**cnbp (Zinc finger protein 9 isoform X2), Salmo salar**

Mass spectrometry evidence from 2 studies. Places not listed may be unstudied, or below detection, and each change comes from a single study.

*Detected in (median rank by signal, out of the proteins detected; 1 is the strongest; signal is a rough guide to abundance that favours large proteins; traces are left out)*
skin mucus: #260 of 860 (1 study)
pituitary gland: #2200 of 9400 (1 study)
medulla oblongata: #3800 of 9100 (1 study)
cerebellum: #5400 of 9300 (1 study)
optic tectum: #5400 of 9400 (1 study)
telencephalon: #6300 of 9700 (1 study)